## kdpA (Potassium-transporting ATPase potassium-binding subunit) in Pseudomonas aeruginosa

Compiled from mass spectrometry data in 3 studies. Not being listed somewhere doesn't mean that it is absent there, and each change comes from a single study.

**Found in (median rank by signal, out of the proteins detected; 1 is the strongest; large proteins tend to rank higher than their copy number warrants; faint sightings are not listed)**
- cultured cells (Pseudomonas aeruginosa with Pseudomonas phage WCHPA-P1); no. 1600 of 3400 (1 study)
- cultured cells; no. 1500 of 2500 (2 studies, 1300 to 1700)

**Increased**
- carbenicillin (4 h) vs untreated 4 h control [Pseudomonas aeruginosa clinical isolate LESB58 grown in cation-adjusted Mueller-Hinton broth]: 1.8x (n=4)